Title: Os04g0346100, 40S ribosomal protein S27 in Oryza sativa

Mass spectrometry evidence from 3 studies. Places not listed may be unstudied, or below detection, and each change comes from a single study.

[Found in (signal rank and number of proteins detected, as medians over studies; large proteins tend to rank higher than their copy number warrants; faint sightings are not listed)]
  shoot	rank 650 of 4300 (1 study)
  shoot (Oryza sativa with Rhizoctonia solani)	rank 650 of 4300 (1 study)
  seedling	rank 1400 of 4200 (1 study)
  leaf	rank 3400 of 10000 (1 study)

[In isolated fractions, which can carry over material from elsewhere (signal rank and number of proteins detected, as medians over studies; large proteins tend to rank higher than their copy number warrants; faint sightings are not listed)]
  shoot, extracellular vesicles	rank 420 of 3900 (1 study)
  shoot, extracellular vesicles (Oryza sativa with Rhizoctonia solani)	rank 540 of 3300 (1 study)